Mus musculus Developmentally-regulated GTP-binding protein 2 (Drg2) [Q9QXB9] (entries 1 to 171 of 342)

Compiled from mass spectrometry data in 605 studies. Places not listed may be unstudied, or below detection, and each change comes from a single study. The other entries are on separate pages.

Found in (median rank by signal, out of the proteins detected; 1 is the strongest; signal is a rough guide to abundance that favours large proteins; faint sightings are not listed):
NSC-34 cells; no. 590 of 6300 (1 study)
lymph node T cells; no. 780 of 7000 (1 study)
IMG microglial cells; no. 890 of 7700 (2 studies, 740 to 1000)
C2C12 cells; no. 810 of 6100 (2 studies, 580 to 1000)
nucleus pulposus; no. 710 of 4300 (1 study)
corpus callosum; no. 880 of 5100 (2 studies, 560 to 1200)
midbrain; no. 890 of 5100 (1 study)
embryo head; no. 1100 of 7400 (1 study)
spinal cord neural stem cells; no. 940 of 5400 (1 study)
activated CD4+ T cells; no. 890 of 4600 (2 studies, 710 to 1100)
thalamus; no. 1200 of 8800 (1 study)
somites; no. 1100 of 7500 (1 study)
CLU177 cells; no. 850 of 4100 (1 study)
anterior presomitic mesoderm; no. 1200 of 7500 (1 study)
neural progenitor cells; no. 910 of 4600 (2 studies, 800 to 1000)
LM3 cells; no. 1000 of 5800 (1 study)
cortical astrocytes; no. 1100 of 6500 (1 study)
γδT17 cells; no. 1100 of 6100 (1 study)
cytotoxic T cells; no. 1200 of 6600 (5 studies, 1100 to 1900)
posterior presomitic mesoderm; no. 1200 of 7400 (1 study)
MEF cells; no. 1000 of 5100 (1 study)
Th2 cells; no. 1200 of 7200 (2 studies, 840 to 1600)
activated B cells; no. 1300 of 7800 (2 studies, 1200 to 1500)
ovary; no. 1300 of 6900 (2 studies, 700 to 1800)
tenocytes; no. 1200 of 6200 (1 study)
MIN6 cells; no. 1100 of 5600 (2 studies, 730 to 1600)
pancreas; no. 1300 of 7000 (3 studies, 850 to 1800)
CD8+ T cells; no. 1200 of 6500 (14 studies, middle half 1000 to 1600)
B16 cells; no. 1200 of 5600 (1 study)
head; no. 1200 of 5800 (1 study)
immortalized macrophages; no. 1100 of 4900 (1 study)
cardiac outflow tract; no. 1200 of 6200 (1 study)
LLC cells; no. 1200 of 5500 (1 study)
embryonic fibroblasts; no. 1200 of 5500 (23 studies, middle half 1000 to 1500)
peripheral nerve; no. 860 of 2900 (1 study)
small cell lung cancer cells; no. 1200 of 5700 (1 study)
forebrain excitatory neurons; no. 1100 of 4700 (1 study)
Th17 cells; no. 1100 of 4600 (2 studies, 1000 to 1200)
skin fibroblasts; no. 1200 of 5400 (1 study)
hematopoietic progenitor cells; no. 1400 of 6600 (1 study)
embryonic cerebral cortex; no. 1300 of 6200 (2 studies, 1200 to 1400)
activated splenocytes; no. 1200 of 5000 (1 study)
ML-1 cells; no. 1400 of 7000 (1 study)
pluripotent stem cells; no. 1400 of 7000 (1 study)
lung fibroblasts; no. 1400 of 7100 (1 study)
reticulocytes; no. 770 of 2000 (1 study)
blood progenitor cells; no. 1600 of 8300 (1 study)
8-cell embryo; no. 1100 of 3900 (2 studies, 800 to 1400)
natural killer cells; no. 1200 of 4600 (2 studies, 1100 to 1300)
iKras PDAC cells; no. 1200 of 5100 (1 study)
mammary tumor cells; no. 900 of 2700 (1 study)
hippocampal neurons; no. 1500 of 7300 (2 studies, 1200 to 1800)
Pfa1 cells; no. 1100 of 4100 (1 study)
lens; no. 980 of 3100 (2 studies, 890 to 1100)
cortical neurons; no. 1300 of 5200 (8 studies, middle half 1100 to 1500)
embryo; no. 1300 of 5400 (2 studies, 1000 to 1600)
T cells; no. 1400 of 6100 (3 studies, 1300 to 1500)
primary neurons; no. 1700 of 9200 (1 study)
spinal cord macrophages; no. 1600 of 8400 (1 study)
gastruloids; no. 1300 of 5000 (1 study)
BV-2 cells; no. 1400 of 6200 (3 studies, 880 to 1600)
MPC3 cells; no. 910 of 2500 (1 study)
B16-F10 cells; no. 1600 of 7400 (1 study)
bone marrow; no. 1600 of 7600 (2 studies, 1500 to 1600)
bEnd.3 cells; no. 1300 of 5300 (2 studies, 1000 to 1600)
NIH-3T3 cells; no. 1200 of 4600 (8 studies, middle half 1000 to 1300)
N9 microglia; no. 1500 of 6300 (1 study)
retinal progenitor cells; no. 1300 of 4700 (1 study)
nucleus accumbens; no. 1400 of 5400 (1 study)
NCU10K cells; no. 1100 of 3600 (1 study)
pericytes; no. 1400 of 5000 (1 study)
calvarial osteoblasts; no. 1300 of 4800 (1 study)
late 2-cell embryo; no. 1400 of 5200 (2 studies, 1300 to 1500)
small intestine; no. 1500 of 6000 (2 studies, 320 to 2700)
thymus; no. 1700 of 7800 (3 studies, 1700 to 1800)
RAW264.7 cells; no. 1400 of 4900 (5 studies, 920 to 1500)
morula; no. 1300 of 4300 (2 studies, 660 to 1900)
cancer-associated fibroblasts; no. 1500 of 5500 (1 study)
MII oocytes; no. 1400 of 5200 (2 studies, 1300 to 1600)
immortalized bone marrow-derived macrophages; no. 1400 of 5100 (3 studies, 1200 to 2500)
fibroblasts; no. 1600 of 6400 (2 studies, 1500 to 1800)
neural retina; no. 1600 of 6200 (2 studies, 1400 to 1800)
pancreatic epithelial cells; no. 1500 of 5400 (1 study)
KPK cells; no. 1200 of 3700 (1 study)
T-cell blasts; no. 1300 of 4100 (1 study)
naive CD8+ T cells; no. 1400 of 4700 (2 studies, 1200 to 1600)
late 1-cell embryo; no. 1500 of 5200 (2 studies, 1300 to 1600)
embryonic stem cells; no. 1500 of 5000 (24 studies, middle half 1200 to 1700)
glomeruli; no. 2000 of 9700 (1 study)
Hepa 1-6 cells; no. 1600 of 6100 (2 studies, 1500 to 1700)
kidney glomerulus; no. 1900 of 8800 (1 study)
lung tumor; no. 1500 of 5000 (2 studies, 1200 to 1700)
dorsal root ganglion; no. 1900 of 7900 (3 studies, 1600 to 2000)
muscle stem cells; no. 1600 of 5900 (2 studies, 1400 to 1900)
podocytes; no. 1800 of 7400 (1 study)
MutuDC cells; no. 1700 of 6400 (1 study)
lung tumor-derived cells; no. 900 of 1800 (1 study)
mixed forebrain culture; no. 1200 of 3300 (1 study)
AML12 cells; no. 1400 of 4100 (3 studies, 920 to 2500)
neuroblastoma tumor; no. 1900 of 8200 (2 studies, 1300 to 2600)
spinal cord; no. 1200 of 3400 (4 studies, 1000 to 2100)
hepatocytes; no. 1500 of 4900 (4 studies, 870 to 4300)
cultured microglia; no. 1800 of 7000 (1 study)
CT26 cells; no. 1000 of 2100 (1 study)
tail tendon; no. 1100 of 2300 (1 study)
cortical neurons (Mus musculus with West Nile virus); no. 1500 of 4800 (1 study)
bone marrow monocytes; no. 1400 of 4100 (1 study)
blood plasma; no. 920 of 1700 (2 studies, 340 to 1500)
right atrium; no. 1600 of 5500 (2 studies, 1600 to 1700)
brain; no. 1600 of 5400 (39 studies, middle half 1300 to 2000)
neocortex; no. 1600 of 5100 (1 study)
lung adenocarcinoma cells; no. 1600 of 5500 (1 study)
bone marrow-derived macrophages; no. 1700 of 6100 (9 studies, middle half 1500 to 2000)
heart left ventricle; no. 1500 of 4600 (4 studies, 1400 to 2600)
pancreatic islets; no. 1700 of 5900 (5 studies, 960 to 2400)
olfactory bulb; no. 1600 of 4800 (2 studies, 1500 to 1600)
cortico-hippocampal neurons; no. 1400 of 3800 (1 study)
osteoclasts; no. 1300 of 3400 (1 study)
preosteoclasts; no. 1700 of 5600 (1 study)
cortical cultures; no. 1500 of 4200 (1 study)
spinal cord stem cell cultures; no. 1600 of 4900 (1 study)
stomach; no. 2000 of 7700 (3 studies, 1800 to 3000)
left atrium; no. 1700 of 5300 (2 studies, 1600 to 1800)
cerebellum; no. 1800 of 6000 (7 studies, 460 to 3400)
gastric epithelial cells; no. 1600 of 4400 (1 study)
B cells; no. 1900 of 6800 (2 studies, 1700 to 2200)
inhibitory forebrain neurons; no. 1400 of 3800 (1 study)
hippocampus; no. 1600 of 4500 (35 studies, middle half 1300 to 1900)
liver sinusoidal endothelial cells; no. 1900 of 6500 (1 study)
bone marrow-derived dendritic cells; no. 1400 of 3200 (1 study)
naive CD4+ T cells; no. 1500 of 3800 (3 studies, 780 to 2400)
full-grown oocytes; no. 1600 of 4200 (1 study)
leukemia stem cells; no. 1900 of 6100 (2 studies, 1800 to 1900)
paw skin; no. 2000 of 6900 (2 studies, 1800 to 2200)
cortical cultures (Mus musculus with Human alphaherpesvirus 1); no. 1600 of 4100 (1 study)
C2C12 myotubes; no. 1500 of 3700 (4 studies, 650 to 1800)
spleen B cells; no. 1900 of 5900 (2 studies)
pre-B cells; no. 1400 of 3100 (1 study)
AML cells; no. 1800 of 5600 (1 study)
brainstem; no. 1700 of 5000 (2 studies, 1400 to 2100)
prefrontal cortex; no. 1800 of 5600 (4 studies, 1600 to 2000)
Ba/F3 cells; no. 1700 of 4900 (3 studies, 1700 to 1800)
right ventricle; no. 1700 of 4900 (3 studies, 1700 to 3100)
BMA3.1A7 cells; no. 1800 of 5500 (1 study)
mIMCD-3 cells; no. 1800 of 5100 (2 studies, 1600 to 1900)
CD4+ T cells; no. 2100 of 7100 (7 studies, 1700 to 2400)
GT1-7 cells; no. 1500 of 3700 (1 study)
intestinal organoids; no. 1800 of 5300 (2 studies, 1500 to 2100)
kidney tubules; no. 2000 of 6100 (2 studies, 2000 to 2100)
kidney; no. 2000 of 5800 (19 studies, middle half 1700 to 2600)
soleus muscle; no. 1800 of 4900 (4 studies, 1100 to 2000)
brown adipose tissue; no. 1900 of 5300 (6 studies, 1400 to 3500)
bone marrow inflammatory monocytes; no. 2100 of 6700 (1 study)
gonadal adipose tissue; no. 2100 of 6400 (1 study)
pancreatic cancer organoids; no. 1900 of 5100 (1 study)
primary myoblasts; no. 1900 of 5000 (2 studies, 940 to 2800)
blastocyst; no. 1800 of 4400 (3 studies, 680 to 2500)
MH22a cells; no. 2100 of 6300 (1 study)
E0771 cells; no. 2100 of 6000 (1 study)
spleen; no. 2100 of 6300 (12 studies, middle half 1800 to 2600)
cardiac endothelial cells; no. 1200 of 2100 (1 study)
hippocampal graft (Homo sapiens with Mus musculus); no. 2300 of 7600 (1 study)
subcutaneous white adipose tissue; no. 2100 of 6100 (3 studies, 1700 to 3000)
sciatic nerve; no. 2000 of 5500 (6 studies, 960 to 2400)
J774A.1 cells; no. 2100 of 5900 (1 study)
macrophages; no. 2000 of 5500 (2 studies, 1800 to 2200)
Neuro-2a cells; no. 2300 of 6900 (3 studies, 560 to 2500)
tibialis anterior muscle; no. 1500 of 3000 (1 study)
bone marrow pro/pre-B cells; no. 1800 of 4200 (1 study)
striatum; no. 2100 of 5700 (7 studies, 840 to 3000)
hepatoma cells; no. 2500 of 8600 (1 study)